== Bos taurus Probable tRNA(His) guanylyltransferase (THG1L) ==

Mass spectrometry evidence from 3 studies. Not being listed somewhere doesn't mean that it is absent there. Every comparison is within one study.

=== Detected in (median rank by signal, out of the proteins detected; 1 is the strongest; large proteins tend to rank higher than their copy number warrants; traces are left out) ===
• sperm: no. 1400 of 2500 (1 study)
• submandibular gland: no. 1900 of 3100 (1 study)
• kidney: no. 3000 of 5200 (1 study)